Title: Proteome of Pseudomonas putida KT2440 with CRISPRi knockdown of PP_0751, PP_0814 and PP_4189, versus a control strain

This isoprenol-producing Pseudomonas putida KT2440 strain carries a CRISPR interference array that represses PP_0751, which encodes malate:quinone oxidoreductase 1 (Mqo1), PP_0814, a subunit of the cytochrome bo3 ubiquinol oxidase, and PP_4189. It is compared with a control strain from the same automated workflow. Mqo1 oxidises malate to oxaloacetate in the TCA cycle and passes the electrons to the quinone pool.

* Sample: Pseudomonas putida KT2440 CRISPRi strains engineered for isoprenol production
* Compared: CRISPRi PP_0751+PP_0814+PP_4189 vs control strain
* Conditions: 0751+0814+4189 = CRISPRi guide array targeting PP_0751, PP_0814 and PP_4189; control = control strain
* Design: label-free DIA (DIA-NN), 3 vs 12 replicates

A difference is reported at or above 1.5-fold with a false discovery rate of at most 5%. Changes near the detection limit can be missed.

Of 1906 proteins compared, 68 were higher and 87 lower in “0751+0814+4189” than in “control”.

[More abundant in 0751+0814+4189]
* TonB-dependent receptor (PP_3612)	21×, 3/3 agree, q=0.04
* proton-translocating NAD(P)(+) transhydrogenase (pntAA)	15×, 3/3 agree, q=0.0002
* Dipeptidase (pvdM)	15×, 3/3 agree, q=0.004
* Fumarate hydratase class II (fumC-I)	15×, 3/3 agree, q=0.0003
* Cold shock-like protein CspD (cspD)	7.7×, 3/3 agree, q=8e-11
* Phosphonoacetaldehyde hydrolase (phnX)	7.6×, 3/3 agree, q=1e-05
* 2-aminoethylphosphonate--pyruvate transaminase (phnW)	6.3×, 3/3 agree, q=0.0002
* Outer membrane ferripyoverdine receptor FpvA, TonB-dependent (fpvA)	6.2×, 3/3 agree, q=0.005
* Hydroxyproline acetylase (pvdY)	4.6×, 3/3 agree, q=0.004
* PepSY domain-containing protein (PP_2345)	4.4×, 3/3 agree, q=0.03
* High-affinity branched-chain amino acid transport ATP-binding protein (livF-II)	4.2×, 3/3 agree, q=0.004
* Helicase SNF2/RAD54 family (PP_2146)	4.2×, 3/3 agree, q=0.04
* Holliday junction branch migration complex subunit RuvA (ruvA)	4.2×, 2/2 agree, q=0.03
* High-affinity branched-chain amino acid transport ATP-binding protein BraF (braF)	3.9×, 3/3 agree, q=0.009
* Activator of Hsp90 ATPase homologue 1-like C-terminal domain-containing protein (PP_4554)	3.8×, 3/3 agree, q=0.0006
* YCII-related domain-containing protein (PP_4555)	3.8×, 3/3 agree, q=0.006
* NAD(P) transhydrogenase subunit beta (pntB)	3.7×, 3/3 agree, q=0.007
* Biopolymer transport protein ExbB (exbB)	3.6×, 3/3 agree, q=0.009
* YebG family protein (PP_4616)	3.6×, 3/3 agree, q=0.02
* Sensory box protein (PP_2258)	3.3×, 3/3 agree, q=0.02
* Oxidoreductase, short chain dehydrogenase/reductase family (PP_2794)	3.2×, 3/3 agree, q=0.01
* DUF6285 domain-containing protein (PP_2792)	2.9×, 3/3 agree, q=2e-05
* Uncharacterized protein (PP_5651)	2.9×, 3/3 agree, q=0.03
* Amino acid ABC transporter, permease protein (PP_5023)	2.9×, 3/3 agree, q=0.04
* DUF1456 family protein (PP_1190)	2.8×, 3/3 agree, q=0.01
* Arginine/agmatine antiporter (PP_0544)	2.7×, 3/3 agree, q=0.03
* Transcriptional regulator, TetR family (PP_2144)	2.6×, 3/3 agree, q=0.008
* 1,6-anhydro-N-acetylmuramyl-L-alanine amidase AmpD (ampD)	2.6×, 3/3 agree, q=0.04
* Glycine dehydrogenase (decarboxylating) 2 (gcvP2)	2.6×, 3/3 agree, q=0.02
* ATP-grasp domain-containing protein (PP_2330)	2.6×, 3/3 agree, q=0.02
* 2-C-methyl-D-erythritol 2,4-cyclodiphosphate synthase (ispF)	2.6×, 3/3 agree, q=0.006
* Medium chain aldehyde dehydrogenase (patD)	2.6×, 3/3 agree, q=0.03
* Acyl-CoA dehydrogenase family protein (PP_2793)	2.6×, 3/3 agree, q=0.02
* Protein phosphatase CheZ (cheZ)	2.5×, 3/3 agree, q=0.0009
* Glutathione S-transferase family protein (PP_2474)	2.4×, 3/3 agree, q=0.02
* Sensor protein (czrSA)	2.4×, 3/3 agree, q=0.02
* Restriction endonuclease type IV Mrr domain-containing protein (PP_3694)	2.3×, 2/2 agree, q=0.03
* Long-chain-fatty-acid--CoA ligase (fadD-I)	2.3×, 3/3 agree, q=0.04
* Pyruvate carboxylase subunit B (pycB)	2.3×, 3/3 agree, q=2e-07
* DNA-binding protein HU-alpha (hupA)	2.3×, 3/3 agree, q=0.04
* Polyamine ABC transporter, periplasmic polyamine-binding protein (ydcS)	2.3×, 3/3 agree, q=0.04
* Adhesin (PP_0765)	2.2×, 3/3 agree, q=0.005
* Aminoglycoside phosphotransferase (PP_2791)	2.1×, 3/3 agree, q=0.03
* Alcohol dehydrogenase, zinc-containing (PP_1816)	2.1×, 3/3 agree, q=0.03
* Uncharacterized protein (PP_5737)	2×, 3/3 agree, q=0.01
* Pyruvate carboxylase subunit A (pycA)	2×, 3/3 agree, q=7e-06
* Translational regulator CsrA (csrA)	2×, 3/3 agree, q=0.006
* Transporter (PP_2380)	2×, 3/3 agree, q=0.05
* Acetolactate synthase (PP_1157)	1.9×, 3/3 agree, q=4e-06
* GAF domain-containing protein (PP_3705)	1.9×, 3/3 agree, q=0.006
* D-gluconate transporter (gntT)	1.9×, 3/3 agree, q=0.01
* DNA repair protein RecN (recN)	1.8×, 3/3 agree, q=0.009
* Glutamine amidotransferase, class I (PP_1842)	1.8×, 3/3 agree, q=0.05
* UPF0502 protein PP_2442 (PP_2442)	1.8×, 3/3 agree, q=0.02
* Exonuclease SbcC (sbcC)	1.8×, 3/3 agree, q=0.04
* Protein PilH (pilH)	1.7×, 3/3 agree, q=0.04
* Branched-chain amino acid ABC transporter, periplasmic amino acid-binding protein (BraC-like) (PP_4867)	1.7×, 3/3 agree, q=0.0002
* Delta 1-piperideine-2-carboxylate reductase (dpkA)	1.7×, 3/3 agree, q=0.04
* serine O-acetyltransferase (cysE)	1.7×, 3/3 agree, q=0.0008
* NLPA lipoprotein (plpB)	1.7×, 3/3 agree, q=0.05
* Transcriptional regulator, LysR family (PP_4539)	1.6×, 3/3 agree, q=0.04
* Imelysin-like domain-containing protein (PP_0913)	1.6×, 3/3 agree, q=0.003
* SMc04008-like domain-containing protein (PP_4633)	1.6×, 3/3 agree, q=0.02
* Quorum-sensing-regulated virulence factor (PP_1633)	1.6×, 3/3 agree, q=0.04
* Acetyltransferase, GNAT family (PP_0541)	1.6×, 3/3 agree, q=0.003
* DUF924 domain-containing protein (PP_5039)	1.6×, 3/3 agree, q=0.04
* Transcription antitermination protein NusB (nusB)	1.6×, 3/3 agree, q=0.006
* Imidazole glycerol phosphate synthase subunit HisF (hisF)	1.5×, 3/3 agree, q=0.01

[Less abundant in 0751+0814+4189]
* Probable malate:quinone oxidoreductase 1 (mqo1)	230×, 3/3 agree, q=1e-11
* Multidrug efflux transport system-membrane fusion protein (emrA)	16×, 2/2 agree, q=3e-10
* Multidrug efflux transport system-membrane subunit (mdtB)	14×, 2/2 agree, q=0.003
* Non-ribosomal peptide synthetase (Subunit of ferribactin synthase) (pvdI)	12×, 2/2 agree, q=0.0003
* Oxaloacetate decarboxylase (PP_1389)	10×, 3/3 agree, q=4e-07
* Nicotinate dehydrogenase subunit B (nicB)	8.1×, 2/2 agree, q=9e-06
* Multidrug efflux MFS membrane fusion protein (PP_1272)	6.2×, 2/2 agree, q=4e-06
* Biopolymer transport protein ExbD (exbD)	5.1×, 3/3 agree, q=0.04
* Aldehyde dehydrogenase (aldB-II)	4.9×, 3/3 agree, q=0.0005
* GfdT protein (PP_2663)	4.8×, 3/3 agree, q=0.0004
* HTH-type transcriptional regulator HexR (hexR)	4.4×, 3/3 agree, q=0.003
* Transcriptional regulator, RpiR family (PP_5350)	3.8×, 3/3 agree, q=0.05
* Bifunctional enzyme: sugar-phosphatase/mannitol-1-phosphate 5-dehydrogenase (PP_2052)	3.7×, 3/3 agree, q=0.0003
* Quinoprotein alcohol dehydrogenase PedE (pedE)	3.5×, 3/3 agree, q=0.02
* Cobalamin ABC transporter, periplasmic (PP_2418)	3.5×, 2/2 agree, q=0.04
* ABC efflux transporter, ATP-binding protein (PP_2668)	3.1×, 2/2 agree, q=0.04
* PqqA peptide cyclase (pqqE)	3×, 3/3 agree, q=2e-05
* ParA family protein (PP_5070)	3×, 3/3 agree, q=0.03
* Dihydrolipoyllysine-residue succinyltransferase component of 2-oxoglutarate dehydrogenase complex (sucB)	2.9×, 3/3 agree, q=8e-13
* ProQ/FinO domain-containing protein (PP_2182)	2.9×, 3/3 agree, q=0.003
* Glycerol kinase (glpK)	2.9×, 3/3 agree, q=3e-07
* oxoglutarate dehydrogenase (succinyl-transferring) (sucA)	2.8×, 3/3 agree, q=4e-11
* Soluble lytic transglycosylase (PP_2130)	2.8×, 3/3 agree, q=0.04
* Bacterioferritin (PP_4856)	2.8×, 3/3 agree, q=0.03
* DUF883 domain-containing protein (PP_0085)	2.8×, 2/2 agree, q=0.04
* Large ribosomal subunit protein bL27 (rpmA)	2.7×, 3/3 agree, q=0.0004
* Succinate--CoA ligase [ADP-forming] subunit beta (sucC)	2.7×, 3/3 agree, q=4e-11
* Transcriptional factor-related protein (PP_0173)	2.7×, 3/3 agree, q=0.03
* Dihydrolipoyl dehydrogenase (lpdG)	2.6×, 3/3 agree, q=7e-10
* Succinate--CoA ligase (sucD)	2.6×, 3/3 agree, q=2e-08
* Mechanosensitive channel protein, intermediate (Smaller, MscS-like) conductance, K+ efflux (kefA)	2.6×, 3/3 agree, q=0.03
* Prolyl oligopeptidase family protein (PP_0375)	2.6×, 3/3 agree, q=0.002
* ATP-dependent helicase HrpA (hrpA)	2.6×, 3/3 agree, q=4e-05
* Rhodanese domain-containing protein (PP_2666)	2.5×, 3/3 agree, q=0.0006
* Ubiquinol oxidase subunit 2 (cyoA)	2.5×, 3/3 agree, q=7e-10
* Glycine dehydrogenase (decarboxylating) 1 (gcvP1)	2.5×, 3/3 agree, q=4e-05
* Isocitrate lyase (aceA)	2.5×, 3/3 agree, q=0.004
* methylmalonate-semialdehyde dehydrogenase (CoA acylating) (mmsA-II)	2.4×, 3/3 agree, q=4e-06
* Maleylacetoacetate isomerase (hmgC)	2.4×, 3/3 agree, q=0.0005
* C4-type zinc finger protein, DksA/TraR family (PP_2220)	2.4×, 3/3 agree, q=0.01
* Hydrolase, isochorismatase family (PP_2233)	2.3×, 3/3 agree, q=0.0004
* Lipoyl synthase (lipA)	2.3×, 3/3 agree, q=0.005
* UPF0337 protein PP_2059 (PP_2059)	2.2×, 3/3 agree, q=0.03
* 4-hydroxyphenylpyruvate dioxygenase (hpd)	2.2×, 3/3 agree, q=2e-08
* Pyrroloquinoline-quinone synthase (pqqC)	2.2×, 3/3 agree, q=1e-05
* Cold shock protein CapB (capB)	2.1×, 3/3 agree, q=0.007
* 3-hydroxyisobutyryl-CoA hydrolase (PP_3491)	2×, 3/3 agree, q=0.04
* Pseudouridine synthase (rluB)	2×, 3/3 agree, q=5e-05
* Ribosome-binding factor A (rbfA)	2×, 3/3 agree, q=0.003
* Gluconate 2-dehydrogenase flavoprotein subunit (PP_3383)	2×, 3/3 agree, q=0.008
* Aminodeoxychorismate synthase / para-aminobenzoate synthase multi-enzyme complex (pabA)	1.9×, 3/3 agree, q=1e-05
* Epimerase (kguE)	1.9×, 3/3 agree, q=0.0004
* Cytochrome bo(3) ubiquinol oxidase subunit 1 (cyoB)	1.9×, 3/3 agree, q=0.0005
* Arginine N-succinyltransferase, subunit alpha (astA-II)	1.9×, 3/3 agree, q=0.02
* Enzyme (PP_2002)	1.9×, 3/3 agree, q=0.02
* Flagellar motor switch protein FliM (fliM)	1.8×, 3/3 agree, q=0.01
* MaoC-like domain-containing protein (PP_4552)	1.8×, 3/3 agree, q=0.03
* Branched-chain alpha-keto acid dehydrogenase complex, beta subunit (bkdAB)	1.8×, 3/3 agree, q=0.02
* Acetolactate synthase (ilvI)	1.8×, 3/3 agree, q=3e-06
* HTH-type transcriptional regulator PtxS (ptxS)	1.8×, 3/3 agree, q=0.002
* Urease subunit alpha (ureC)	1.8×, 3/3 agree, q=0.03
* DUF541 domain-containing protein (PP_0886)	1.7×, 3/3 agree, q=0.009
* Transcriptional regulator, MarR family (PP_4515)	1.7×, 3/3 agree, q=0.005
* Branched-chain amino acid ABC transporter, ATP-binding protein (PP_0615)	1.7×, 3/3 agree, q=0.03
* D-amino acid dehydrogenase 2 (dadA2)	1.7×, 3/3 agree, q=0.01
* 2-isopropylmalate synthase (leuA)	1.7×, 3/3 agree, q=2e-07
* ATP-dependent RNA helicase DeaD (deaD)	1.7×, 3/3 agree, q=0.002
* Phosphomethylpyrimidine synthase (thiC)	1.7×, 3/3 agree, q=0.0001
* Coenzyme PQQ synthesis protein B (pqqB)	1.7×, 3/3 agree, q=0.0007
* Acyl-CoA thioesterase II (tesB)	1.7×, 3/3 agree, q=0.04
* Transcriptional regulator (PP_0017)	1.7×, 3/3 agree, q=0.002
* Hydrogen peroxide-inducible genes activator (oxyR)	1.7×, 3/3 agree, q=0.02
* Lipid A deacylase (pagL-II)	1.6×, 3/3 agree, q=0.01
* fumarylacetoacetase (hmgB)	1.6×, 3/3 agree, q=0.002
* 2-ketogluconokinase (kguK)	1.6×, 3/3 agree, q=0.003
* Aldehyde dehydrogenase (calB)	1.6×, 3/3 agree, q=0.004
* Translation-related protein (yhiI)	1.6×, 3/3 agree, q=0.01
* Succinate dehydrogenase iron-sulfur subunit (sdhB)	1.6×, 3/3 agree, q=4e-06
* Probable efflux pump periplasmic linker TtgA (ttgA)	1.6×, 3/3 agree, q=4e-05
* Small ribosomal subunit protein uS3 (rpsC)	1.5×, 3/3 agree, q=0.003
* DNA-directed RNA polymerase subunit omega (rpoZ)	1.5×, 3/3 agree, q=0.008
* Ketol-acid reductoisomerase (NADP(+)) (ilvC)	1.5×, 3/3 agree, q=4e-06
* Metal ion transporter (PP_5322)	1.5×, 3/3 agree, q=0.04
* Small ribosomal subunit protein uS10 (rpsJ)	1.5×, 3/3 agree, q=0.0002
* Uncharacterized protein (PP_5641)	1.5×, 3/3 agree, q=0.02

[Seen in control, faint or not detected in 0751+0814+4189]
* Heme utilization protein (PP_1399)	12/12 replicates
* Hydrolase (PP_2678)	10/12 replicates

Mqo1 fell by more than 200-fold, the strongest knockdown in the comparison. The 2-oxoglutarate dehydrogenase components SucA, SucB and LpdG each fell roughly 3-fold. Siderophore uptake proteins (FpvA, PP_3612, ExbB), the pyoverdine dipeptidase PvdM and the iron-independent fumarase FumC-I rose, though ExbD and the pyoverdine synthetase PvdI fell. Several multidrug efflux proteins fell.